5'-Methylthioadenosine (entries 1 to 261 of 522)

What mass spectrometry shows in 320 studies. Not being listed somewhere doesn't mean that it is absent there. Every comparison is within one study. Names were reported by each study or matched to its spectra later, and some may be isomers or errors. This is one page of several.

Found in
- blood plasma (Homo sapiens) | 19 studies
- liver (Mus musculus) | 17 studies
- blood serum (Mus musculus) | 13 studies
- blood serum (Homo sapiens) | 11 studies
- blood plasma (Mus musculus) | 10 studies
- heart (Mus musculus) | 10 studies
- kidney (Mus musculus) | 9 studies
- infected red blood cells (Plasmodium falciparum with Homo sapiens) | 9 studies
- urine (Homo sapiens) | 8 studies
- feces (Mus musculus) | 8 studies
- K562 cells (Homo sapiens) | 7 studies
- cecal contents (Mus musculus) | 7 studies
- lung (Mus musculus) | 6 studies
- cultured cells (Escherichia coli) | 5 studies
- bone marrow-derived macrophages (Mus musculus) | 5 studies
- brain (Mus musculus) | 5 studies
- blood (Homo sapiens) | 4 studies
- gastrocnemius muscle (Mus musculus) | 4 studies
- blood plasma (Rattus norvegicus) | 4 studies
- cultured cells (Saccharomyces cerevisiae) | 4 studies
- cerebrospinal fluid (Homo sapiens) | 3 studies
- feces (Homo sapiens) | 3 studies
- CD8+ T cells (Mus musculus) | 3 studies
- cerebrospinal fluid (Mus musculus) | 3 studies
- liver (Rattus norvegicus) | 3 studies
- feces (microbial community with Homo sapiens) | 3 studies
- skeletal muscle (Bos taurus) | 2 studies
- larva (Danio rerio) | 2 studies
- A549 cells (Homo sapiens) | 2 studies
- sputum (Homo sapiens) | 2 studies
- pancreas (Homo sapiens) | 2 studies
- fibroblasts (Homo sapiens) | 2 studies
- HT-1080 cells (Homo sapiens) | 2 studies
- blood (Mus musculus) | 2 studies
- placenta (Mus musculus) | 2 studies
- brown adipose tissue (Mus musculus) | 2 studies
- skeletal muscle (Mus musculus) | 2 studies
- urine (Mus musculus) | 2 studies
- CD4+ T cells (Mus musculus) | 2 studies
- colon (Mus musculus) | 2 studies
- spleen (Mus musculus) | 2 studies
- cerebral cortex (Mus musculus) | 2 studies
- retina (Mus musculus) | 2 studies
- quadriceps muscle (Mus musculus) | 2 studies
- hippocampus (Rattus norvegicus) | 2 studies
- right ventricle (Rattus norvegicus) | 2 studies
- cultured cells (Acinetobacter johnsonii) | 1 study
- cultured cells (Acinetobacter radioresistens) | 1 study
- eggs (Aedes albopictus) | 1 study
- plant tissue (Albizia julibrissin) | 1 study
- edible part (Allium cepa) | 1 study
- several tissues (Allium macrostemon) | 1 study
- edible part (Allium sativum) | 1 study
- bulb (Allium sativum) | 1 study
- plant tissue (Amorpha fruticosa) | 1 study
- whole plant (Arabidopsis thaliana) | 1 study
- seedling shoots (Arabidopsis thaliana) | 1 study
- inflorescence (Arabidopsis thaliana) | 1 study
- leaf (Arabidopsis thaliana) | 1 study
- root (Arabidopsis thaliana) | 1 study
- mixed tissues (Ardisia japonica) | 1 study
- plant tissue (Arundina graminifolia) | 1 study
- plant tissue (Astragalus membranaceus) | 1 study
- cultured cells (Auxenochlorella protothecoides) | 1 study
- merozoites (Babesia divergens) | 1 study
- cultured cells (Bacillus subtilis) | 1 study
- cultured cells (Bacteroides fragilis) | 1 study
- cultured cells (Bacteroides thetaiotaomicron) | 1 study
- plant tissue (Bassia scoparia) | 1 study
- plant tissue (Begonia cucullata) | 1 study
- edible part (Beta vulgaris) | 1 study
- plant tissue (Bletilla striata) | 1 study
- plant tissue (Boehmeria nivea) | 1 study
- plant tissue (Bombax ceiba) | 1 study
- plant tissue (Broussonetia papyrifera) | 1 study
- whole animal (Caenorhabditis elegans) | 1 study
- L1 larva (Caenorhabditis elegans) | 1 study
- several tissues (Callistemon rigidus) | 1 study
- plant tissue (Calystegia hederacea) | 1 study
- plant tissue (Camellia sinensis) | 1 study
- duodenum (Canis lupus familiaris) | 1 study
- ileum (Canis lupus familiaris) | 1 study
- colon (Canis lupus familiaris) | 1 study
- rectum (Canis lupus familiaris) | 1 study
- MDCK cells (Canis lupus familiaris) | 1 study
- multiple tissues (Canna indica) | 1 study
- blood plasma (Capra hircus) | 1 study
- milk (Capra hircus) | 1 study
- edible part (Capsicum annuum) | 1 study
- mixed tissues (Carica papaya) | 1 study
- plant tissue (Causonis japonica) | 1 study
- plant tissue (Cercis glabra) | 1 study
- plant tissue (Cheniella glauca) | 1 study
- cultured cells (Chlamydomonas reinhardtii) | 1 study
- edible part (Cicer arietinum) | 1 study
- plant tissue (Cinnamomum camphora) | 1 study
- several tissues (Citrus trifoliata) | 1 study
- plant tissue (Clematis chinensis) | 1 study
- plant tissue (Coffea arabica) | 1 study
- plant tissue (Coptis chinensis) | 1 study
- several tissues (Coriandrum sativum) | 1 study
- mother bulb (Corydalis yanhusuo) | 1 study
- son bulb (Corydalis yanhusuo) | 1 study
- mixed tissues (Crataegus pinnatifida) | 1 study
- plant tissue (Cucurbita moschata) | 1 study
- plant tissue (Cycas revoluta) | 1 study
- plant tissue (Cyperus rotundus) | 1 study
- edible part (Daucus carota) | 1 study
- plant tissue (Dioscorea bulbifera) | 1 study
- larva (Drosophila melanogaster) | 1 study
- head (Drosophila melanogaster) | 1 study
- cultured cells (Eggerthella lenta) | 1 study
- fruit (Eriobotrya japonica) | 1 study
- plant tissue (Erythrina variegata) | 1 study
- plant tissue (Euonymus alatus) | 1 study
- mixed tissues (Ficus carica) | 1 study
- plant tissue (Forsythia viridissima) | 1 study
- edible part (Fragaria x ananassa) | 1 study
- fruit (Fragaria x ananassa) | 1 study
- plant tissue (Gardenia jasminoides) | 1 study
- plant tissue (Ginkgo biloba) | 1 study
- plant tissue (Glycine max) | 1 study
- plant tissue (Hemerocallis fulva) | 1 study
- infant stool (Homo sapiens) | 1 study
- RKO cells (Homo sapiens) | 1 study
- MDA-MB-231 cells (Homo sapiens) | 1 study
- A549 cells (Homo sapiens with Rickettsia parkeri) | 1 study
- PLC cells (Homo sapiens) | 1 study
- SNU-668 cells (Homo sapiens) | 1 study
- natural killer cells (Homo sapiens) | 1 study
- MDA-MB-468 cells (Homo sapiens) | 1 study
- scalp (Homo sapiens) | 1 study
- keratinocytes (Homo sapiens) | 1 study
- melanoma cells (Homo sapiens) | 1 study
- pancreatic cyst fluid (Homo sapiens) | 1 study
- BeWo cells (Homo sapiens) | 1 study
- pluripotent stem cells (Homo sapiens) | 1 study
- induced neurons (Homo sapiens) | 1 study
- prostate (Homo sapiens) | 1 study
- muscle (Homo sapiens) | 1 study
- PC-3 cells (Homo sapiens) | 1 study
- blood serum (Homo sapiens with Plasmodium falciparum) | 1 study
- liver (Homo sapiens) | 1 study
- jejunum lumen (Homo sapiens) | 1 study
- 8988T cells (Homo sapiens) | 1 study
- blood platelets (Homo sapiens) | 1 study
- HK-2 cells (Homo sapiens) | 1 study
- 786-O cells (Homo sapiens) | 1 study
- 786-M1A cells (Homo sapiens) | 1 study
- 786-M2A cells (Homo sapiens) | 1 study
- HOG cells (Homo sapiens) | 1 study
- midbrain organoids (Homo sapiens) | 1 study
- neutrophils (Homo sapiens) | 1 study
- fallopian tube epithelial cells (Homo sapiens) | 1 study
- ovarian cancer cells (Homo sapiens) | 1 study
- UOK262 cells (Homo sapiens) | 1 study
- A375 cells (Homo sapiens) | 1 study
- left ventricle (Homo sapiens) | 1 study
- amniotic fluid (Homo sapiens) | 1 study
- cerebellum (Homo sapiens) | 1 study
- inferior temporal gyrus (Homo sapiens) | 1 study
- prostate tumor xenograft (Homo sapiens with Mus musculus) | 1 study
- multiple myeloma cells (Homo sapiens) | 1 study
- peripheral blood mononuclear cells (Homo sapiens) | 1 study
- esophagus (Homo sapiens) | 1 study
- KURAMOCHI cells (Homo sapiens) | 1 study
- glioblastoma cells (Homo sapiens) | 1 study
- JHOC-5 cells (Homo sapiens) | 1 study
- U2OS cells (Homo sapiens) | 1 study
- pulmonary artery smooth muscle cells (Homo sapiens) | 1 study
- iPSC-derived microglia (Homo sapiens) | 1 study
- SEM cells (Homo sapiens) | 1 study
- vitreous humor (Homo sapiens) | 1 study
- red blood cells (Homo sapiens) | 1 study
- red blood cells (Homo sapiens with Babesia divergens) | 1 study
- IMR-90 cells (Homo sapiens) | 1 study
- clear cell renal cell carcinoma (Homo sapiens) | 1 study
- kidney (Homo sapiens) | 1 study
- lymphoblastoid cell lines (Homo sapiens) | 1 study
- neural progenitor cells (Homo sapiens) | 1 study
- iPSC-derived neural progenitor cells (Homo sapiens) | 1 study
- iPSC-derived forebrain neurons (Homo sapiens) | 1 study
- NALM-6 cells (Homo sapiens) | 1 study
- REH cells (Homo sapiens) | 1 study
- glioma stem cells (Homo sapiens) | 1 study
- plant tissue (Hypericum longistylum) | 1 study
- plant tissue (Ilex latifolia) | 1 study
- plant tissue (Illicium henryi) | 1 study
- plant tissue (Indigofera bungeana) | 1 study
- plant tissue (Juncus setchuensis) | 1 study
- plant tissue (Kadsura longipedunculata) | 1 study
- edible part (Lactuca sativa) | 1 study
- leaf (Lactuca sativa) | 1 study
- plant tissue (Laurus nobilis) | 1 study
- whole plant (Leonurus japonicus) | 1 study
- plant tissue (Lespedeza thunbergii subsp. formosa) | 1 study
- multiple tissues (Liriodendron chinense) | 1 study
- plant tissue (Lonicera japonica) | 1 study
- plant tissue (Lycium chinense) | 1 study
- plant tissue (Lygodium japonicum) | 1 study
- liver (Macaca fascicularis) | 1 study
- hepatic portal vein serum (Macaca fascicularis) | 1 study
- fruit (Malus domestica) | 1 study
- plant tissue (Manihot esculenta) | 1 study
- several tissues (Marchantia polymorpha) | 1 study
- several tissues (Melia azedarach) | 1 study
- cecal contents (Mesocricetus auratus) | 1 study
- juvenile (Metacarcinus magister) | 1 study
- plant tissue (Morella rubra) | 1 study
- plant tissue (Morus alba) | 1 study
- duodenum content (Mus musculus) | 1 study
- T cells (Mus musculus) | 1 study
- maternal and fetal samples (Mus musculus) | 1 study
- hindbrain (Mus musculus) | 1 study
- feces (Mus musculus with Bacteroides acidifaciens) | 1 study
- feces (Mus musculus with Clostridia) | 1 study
- feces (Mus musculus with Escherichia coli) | 1 study
- NIH-3T3 cells (Mus musculus) | 1 study
- glioblastoma neurospheres (Mus musculus) | 1 study
- hypothalamus (Mus musculus) | 1 study
- nucleus accumbens (Mus musculus) | 1 study
- cecal contents (Mus musculus with Clostridioides difficile) | 1 study
- tumor interstitial fluid (Mus musculus) | 1 study
- soft tissue sarcoma (Mus musculus) | 1 study
- cecal contents (Mus musculus with Bacteroides thetaiotaomicron with Collinsella aerofaciens with Eubacterium rectale with Parabacteroides distasonis with Edwardsiella tarda) | 1 study
- cecal contents (Mus musculus with Bacteroides thetaiotaomicron with Collinsella aerofaciens with Eubacterium rectale with Parabacteroides distasonis with Edwardsiella tarda with Clostridium sporogenes) | 1 study
- cecal contents (Mus musculus with Bacteroides thetaiotaomicron) | 1 study
- cecal contents (Mus musculus with Clostridium sporogenes) | 1 study
- cecal contents (Mus musculus with Citrobacter portucalensis) | 1 study
- feces (Mus musculus with Bacteroides thetaiotaomicron with Collinsella aerofaciens with Eubacterium rectale with Parabacteroides distasonis with Edwardsiella tarda) | 1 study
- feces (Mus musculus with Bacteroides thetaiotaomicron with Collinsella aerofaciens with Eubacterium rectale with Parabacteroides distasonis with Edwardsiella tarda with Clostridium sporogenes) | 1 study
- feces (Mus musculus with Bacteroides thetaiotaomicron) | 1 study
- feces (Mus musculus with Clostridium sporogenes) | 1 study
- feces (Mus musculus with Anaerostipes sp.) | 1 study
- feces (Mus musculus with Citrobacter portucalensis) | 1 study
- blood serum (Mus musculus with Bacteroides thetaiotaomicron with Collinsella aerofaciens with Eubacterium rectale with Parabacteroides distasonis with Edwardsiella tarda) | 1 study
- blood serum (Mus musculus with Bacteroides thetaiotaomicron with Collinsella aerofaciens with Eubacterium rectale with Parabacteroides distasonis with Edwardsiella tarda with Clostridium sporogenes) | 1 study
- blood serum (Mus musculus with Bacteroides thetaiotaomicron) | 1 study
- blood serum (Mus musculus with Clostridium sporogenes) | 1 study
- urine (Mus musculus with Bacteroides thetaiotaomicron with Collinsella aerofaciens with Eubacterium rectale with Parabacteroides distasonis with Edwardsiella tarda) | 1 study
- urine (Mus musculus with Bacteroides thetaiotaomicron with Collinsella aerofaciens with Eubacterium rectale with Parabacteroides distasonis with Edwardsiella tarda with Clostridium sporogenes) | 1 study
- urine (Mus musculus with Bacteroides thetaiotaomicron) | 1 study
- urine (Mus musculus with Clostridium sporogenes) | 1 study
- urine (Mus musculus with Citrobacter portucalensis) | 1 study
- blood plasma (Mus musculus with Plasmodium chabaudi) | 1 study
- skeletal muscle (tibialis anterior) (Mus musculus) | 1 study
- skeletal muscle (upper arm) (Mus musculus) | 1 study
- 4T1 cells (Mus musculus) | 1 study
- cecum (Mus musculus with Escherichia coli) | 1 study
- hematopoietic stem and progenitor cells (Mus musculus) | 1 study
- cecum (Mus musculus) | 1 study
- cecum (Mus musculus with microbial community) | 1 study
- Fh1fl/fl cells (Mus musculus) | 1 study
- Fh1-/- cells (Mus musculus) | 1 study
- kidney epithelial cells (Mus musculus) | 1 study
- spleen B cells (Mus musculus) | 1 study
- macrophages (Mus musculus) | 1 study
- lung airways (Mus musculus) | 1 study
- tumor-associated myeloid cells (Mus musculus) | 1 study
- cecal contents (Mus musculus with Eggerthella lenta) | 1 study
- large intestine contents (Mus musculus) | 1 study